== Danio rerio Thimet oligopeptidase (thop1) ==

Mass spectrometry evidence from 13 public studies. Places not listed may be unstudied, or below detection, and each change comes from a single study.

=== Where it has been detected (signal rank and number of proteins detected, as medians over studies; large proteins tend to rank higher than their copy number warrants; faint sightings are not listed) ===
gut — no. 38 of 480 (1 study)
embryo — no. 180 of 1500 (3 studies, 160 to 260)
gastrointestinal tract — no. 230 of 1700 (1 study)
PAC2 cells — no. 530 of 6400 (1 study)
eye — no. 430 of 2700 (1 study)
larval trunk — no. 1100 of 5700 (1 study)
atrium — no. 1100 of 5300 (1 study)
endothelial cells — no. 720 of 2000 (1 study)
ventricle — no. 1200 of 5000 (1 study)
liver — no. 1600 of 5200 (1 study)
sperm — no. 2200 of 4700 (1 study)

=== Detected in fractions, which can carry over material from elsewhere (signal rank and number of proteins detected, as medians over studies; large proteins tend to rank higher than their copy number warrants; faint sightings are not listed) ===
lens, nucleus — no. 110 of 1500 (1 study)
lens, cortex — no. 150 of 1600 (1 study)

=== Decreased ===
day 28 (late stationary phase) vs day 4 (early exponential phase) — zebrafish PAC2 embryonic cell line cultured cells — 1.9× (n=3)
day 18 (early stationary phase) vs day 7 (mid-exponential phase) — zebrafish PAC2 embryonic cell line cultured cells — 1.7× (n=3)